Title: Mus musculus Zinc finger SWIM domain-containing protein 8 (Zswim8)

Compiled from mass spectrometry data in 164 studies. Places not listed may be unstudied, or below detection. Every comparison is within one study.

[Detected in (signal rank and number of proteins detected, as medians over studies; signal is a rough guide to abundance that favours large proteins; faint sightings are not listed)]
• calvarial osteoblasts; #320 of 4800 (1 study)
• blood myeloid cells; #840 of 6000 (1 study)
• Hepa 1-6 cells; #1100 of 7800 (1 study)
• E0771 cells; #1300 of 6000 (1 study)
• dentate gyrus; #2000 of 4700 (1 study)
• podocytes; #2500 of 7400 (1 study)
• retina; #2200 of 5800 (3 studies, 730 to 4000)
• glomeruli; #3100 of 9700 (1 study)
• ML-1 cells; #2700 of 7000 (1 study)
• embryo head; #2800 of 7400 (1 study)
• cortical neurons; #2900 of 6700 (2 studies, 2800 to 2900)
• testis; #3300 of 8400 (3 studies, 1800 to 5700)
• pericytes; #2600 of 5000 (1 study)
• C2C12 cells; #2900 of 6100 (2 studies, 2600 to 3200)
• MH22a cells; #3000 of 6300 (1 study)
• midbrain; #2700 of 5100 (1 study)
• B cells; #3300 of 7500 (1 study)
• spinal cord macrophages; #3500 of 8400 (1 study)
• bone marrow-derived macrophages; #3300 of 7200 (2 studies)
• hippocampal neurons; #3300 of 7300 (2 studies, 2800 to 3900)
• pancreatic islets; #3600 of 8500 (2 studies, 3000 to 4200)
• embryonic fibroblasts; #3200 of 6600 (16 studies, middle half 2800 to 3900)
• somites; #3400 of 7500 (1 study)
• mast cells; #3300 of 6600 (1 study)
• lung tumor; #3100 of 5500 (1 study)
• gonadal white adipocytes; #3600 of 7600 (1 study)
• anterior presomitic mesoderm; #3600 of 7500 (1 study)
• round spermatids; #3500 of 7000 (1 study)
• posterior presomitic mesoderm; #3700 of 7400 (1 study)
• B16-F10 cells; #3700 of 7400 (1 study)
• liver endothelial cells; #2800 of 4100 (1 study)
• brain endothelial cells; #3500 of 6400 (2 studies, 2100 to 4900)
• tenocytes; #3400 of 6200 (1 study)
• liver sinusoidal endothelial cells; #3500 of 6500 (1 study)
• cortical neurons (Mus musculus with West Nile virus); #3100 of 4800 (1 study)
• subcutaneous adipose tissue; #4100 of 8700 (1 study)
• spermatocytes; #3700 of 7000 (1 study)
• striatum; #3800 of 7200 (4 studies, 2800 to 5100)
• nucleus pulposus; #2900 of 4300 (1 study)
• skin fibroblasts; #3300 of 5400 (1 study)
• fibroblasts; #4100 of 7900 (1 study)
• primary myoblasts; #3600 of 6000 (1 study)
• dorsal root ganglion; #4400 of 8800 (2 studies, 4100 to 4600)
• γδT17 cells; #3700 of 6100 (1 study)
• visceral adipose tissue; #4400 of 8700 (1 study)
• NIH-3T3 cells; #3900 of 6800 (3 studies, 2900 to 4400)
• paw skin; #4000 of 6900 (2 studies, 3600 to 4300)
• liver; #3900 of 6600 (12 studies, middle half 2700 to 4700)
• primary neurons; #4600 of 9200 (1 study)
• embryonic cerebral cortex; #3800 of 6200 (2 studies, 3000 to 4600)
• hippocampus; #4000 of 6700 (9 studies, middle half 3400 to 4200)
• cancer-associated fibroblasts; #3600 of 5500 (1 study)
• CD8+ T cells; #4200 of 7200 (4 studies, 4000 to 4500)
• kidney tubules; #4000 of 6600 (1 study)
• cerebral cortex; #4200 of 7100 (4 studies, 3800 to 4700)
• lung; #4100 of 6800 (8 studies, middle half 3700 to 4400)
• colon; #4300 of 7500 (1 study)
• brain; #4300 of 7400 (11 studies, middle half 2600 to 4700)
• Neuro-2a cells; #4300 of 7200 (2 studies, 4000 to 4600)
• N9 microglia; #4000 of 6300 (1 study)
• ovary; #4200 of 6900 (2 studies, 3000 to 5300)
• B16 cells; #3800 of 5600 (1 study)
• Th2 cells; #4300 of 7200 (2 studies, 4000 to 4600)
• brown adipose tissue; #4500 of 7900 (1 study)
• macrophages; #3800 of 5500 (2 studies)
• NSC-34 cells; #4100 of 6300 (1 study)
• cortical astrocytes; #4200 of 6500 (1 study)
• cerebellum; #4200 of 6600 (3 studies, 4100 to 4200)
• hepatoma cells; #4800 of 8600 (1 study)
• muscle stem cells; #4300 of 6900 (1 study)
• hypothalamus; #4300 of 6700 (2 studies, 4200 to 4300)
• microglia; #4500 of 7400 (1 study)
• glomerulus; #4100 of 6200 (2 studies, 3900 to 4400)
• cytotoxic T cells; #4300 of 6600 (1 study)
• LM3 cells; #4000 of 5800 (1 study)
• heart; #4100 of 6000 (1 study)
• prefrontal cortex; #4300 of 6300 (2 studies, 4200 to 4400)
• spermatogonia; #4600 of 7300 (1 study)
• thalamus; #5100 of 8800 (1 study)
• thoracic aorta; #4900 of 7900 (1 study)
• IMG microglial cells; #4800 of 7700 (2 studies, 4600 to 5100)
• MutuDC cells; #4500 of 6400 (1 study)
• kidney; #4600 of 6800 (5 studies, 2200 to 5600)
• kidney glomerulus; #5400 of 8800 (1 study)
• thymus; #5300 of 8000 (1 study)
• MIN6 cells; #5500 of 8300 (1 study)

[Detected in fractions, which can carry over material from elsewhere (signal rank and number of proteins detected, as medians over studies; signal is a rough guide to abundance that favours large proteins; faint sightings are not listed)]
• brain endothelial cells, extracellular vesicles; #1200 of 4900 (1 study)
• bone marrow, cytoplasm; #1500 of 7300 (1 study)

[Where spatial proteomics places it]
• cytoplasm; liver

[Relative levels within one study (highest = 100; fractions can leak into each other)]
• fractions of neural stem cells: cytosol 100, whole 94, nucleus 37

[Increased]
• primary B cells from mouse lymph nodes, activated in culture; LPS + IL-4 stimulation vs naive: 6.7× (n=3)
• cytoplasmic fraction of bone marrow cells from INR leukemic mice co-cultured with bone marrow endothelial cells; Compound 27 Elovl1 inhibitor (5 days) vs vehicle: 1.5× (n=3)
• primary CD4+ T cells from mice transduced with a Foxk1 vector vs primary CD4+ T cells from mice transduced with an empty vector; FOXK1 overexpression vs empty vector, both activated with CD3/CD28 for 24 h: 1.5× (n=4)
• primary CD4+ T cells from mice transduced with a Foxk1 vector vs primary CD4+ T cells from mice transduced with an empty vector; FOXK1 overexpression vs empty vector, both activated with CD3/CD28 for 48 h: 1.6× (n=4)

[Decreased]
• splenic CD23+ B cells from mice, purified and stimulated in vitro; TLR9 ligand added vs none, in wild-type B cells stimulated with anti-IgM and anti-CD40: 1.4× (n=4)
• splenic CD23+ B cells from mice, purified and stimulated in vitro; TLR9 ligand added vs none, in Rock1 knockout B cells stimulated with anti-IgM and anti-CD40: 1.4× (n=4)
• EpCAM+ colonic epithelial cells sorted from distal colon of C57BL/6 mice; wild-type C. rodentium-attached cells (6 dpi) vs uninfected: 1.5× (n=3)
• EpCAM+ colonic epithelial cells sorted from distal colon of C57BL/6 mice; CRM12 C. rodentium-attached cells (6 dpi) vs uninfected: 1.5× (n=3)
• mouse embryonic fibroblasts and early iPSC colonies during reprogramming with Yamanaka factors; CYLD-deficient vs wild-type, day 4 of reprogramming: 2× (n=3)
• SV40-immortalized mouse embryonic fibroblasts; 2 mM glyoxal (8 h) vs untreated: 1.6× (n=5)
• NP-40 soluble fraction of left ventricles of 14-17 week old mice; Rbm20 P635L knock-in vs wild type: 2× (n=6)
• NP-40 soluble fraction of left ventricles of 14-17 week old mice; Rbm20 R636Q knock-in vs wild type: 1.8× (n=6)
• cultured primary mouse mast cells; IgE and IL-4 vs untreated: 1.6× (n=4)
• cultured primary mouse mast cells; IL-4 and IL-33 vs untreated: 1.5× (n=4)
• oocyte-like cells (mini-oocytes) induced in culture from mouse embryonic stem cells vs fully grown oocytes collected from ovaries of mice; 4F mini-oocytes (day 21) vs in vivo fully grown oocytes: 2.2× (n=3)
• retina of Gpatch11 wild-type and mutant mice, total lysate (input); homozygous Gpatch11 exon 4 deletion mutant vs wild type: 2.2× (n=4)

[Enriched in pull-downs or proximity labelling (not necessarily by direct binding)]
• streptavidin pull-downs from prostate of mice; Avi-PLEKHS1 pull-down vs untagged control pull-down, Pten wild type: 2.8× (n=2)

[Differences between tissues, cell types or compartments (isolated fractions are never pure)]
• Mus musculus; isolated brain endothelial cells vs full brain tissue: 1.6× lower (n=4)
• Mus musculus; dorsal spinal cord vs dorsal root ganglia: 3.2× lower (n=6)
• Mus musculus; kidney vs brain: 1.3× lower (n=2)
• Mus musculus; liver vs brain: 1.3× lower (n=2)
• mouse neural stem cells; nucleus vs whole cell input: 2.5× lower (n=4)
• mouse neural stem cells; nucleus vs cytosol: 2.7× lower (n=4)

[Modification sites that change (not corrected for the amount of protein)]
• S1132 phosphorylation (Q3UHH1): cultured hippocampal neurons from mouse embryos (DIV21); high KCl (56 mM, 5 min) vs low KCl (5.6 mM, 5 min): 2.3× lower (n=4)
• S1132 phosphorylation (Q3UHH1): mouse NMuMG mammary epithelial cells stably expressing the indicated construct; Fgfr2 lacking exon 18 overexpression vs GFP: 1.6× higher (n=4)
• S1155 phosphorylation (Q3UHH1): mouse embryonic stem cells (E14TG2a) differentiated towards epiblast-like cells; 72 h of epiblast-like cell induction vs untreated: 4× lower (n=4)
• S1831 phosphorylation (Q3UHH1): Erk1-knockout, Erk2-null mouse embryonic stem cells expressing analogue-sensitive Erk2 Q103A and inducible cRAF-ErT2; 4OHT induction of cRAF-ErT2 (2 h) vs non-induced, both with DMSO: 1.8× higher (n=3)
• S48 phosphorylation (Q3UHH1): mouse 3T3-L1 adipocytes differentiated in culture; dexamethasone vs untreated, both insulin-stimulated: 2.2× lower (n=4)
• S48 phosphorylation (Q3UHH1): ULK1/ULK2 double knockout mouse embryonic fibroblasts; HBSS starvation (1 h) vs fed DMEM, in ULK1-re-expressing cells: 1.6× higher (n=5)
• S48 phosphorylation (Q3UHH1): Erk1-knockout, Erk2-null mouse embryonic stem cells expressing analogue-sensitive Erk2 Q103A and inducible cRAF-ErT2; 1-NM-PP1 vs DMSO pretreatment, both with 4OHT induction: 2× lower (n=3)
• S53 phosphorylation (Q3UHH1): mouse Ba/F3 pro-B cells expressing JAK2 V617F; Ybx1 shRNA knockdown vs non-targeting shRNA: 1.6× lower (n=4)
• S564 phosphorylation (Q3UHH1): Erk1-knockout, Erk2-null mouse embryonic stem cells expressing analogue-sensitive Erk2 Q103A and inducible cRAF-ErT2; 4OHT induction of cRAF-ErT2 (2 h) vs non-induced, both with DMSO: 1.6× higher (n=3)
• S564 phosphorylation (Q3UHH1): mouse NMuMG mammary epithelial cells stably expressing the indicated construct; Fgfr2 lacking exon 18 vs full-length Fgfr2: 1.5× higher (n=4)
• S590 phosphorylation (Q3UHH1): ULK1/ULK2 double knockout mouse embryonic fibroblasts; HBSS starvation (1 h) vs fed DMEM, in ULK1-re-expressing cells: 1.6× higher (n=5)